**Schizosaccharomyces pombe sgt2 (Small glutamine-rich tetratricopeptide repeat-containing protein 2)**

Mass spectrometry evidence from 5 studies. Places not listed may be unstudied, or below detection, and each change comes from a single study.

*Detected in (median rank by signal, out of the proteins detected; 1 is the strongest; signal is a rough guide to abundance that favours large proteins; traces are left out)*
• cultured cells: #420 of 1800 (4 studies, 210 to 470)

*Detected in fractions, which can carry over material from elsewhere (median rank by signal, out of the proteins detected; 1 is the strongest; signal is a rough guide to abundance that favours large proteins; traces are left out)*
• cultured cells, culture medium: #140 of 2800 (1 study)

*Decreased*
• phosphate starvation for 12 h vs phosphate-replete medium [culture medium of Schizosaccharomyces pombe cells grown in defined synthetic medium for 12 h]: 1.5× (n=3)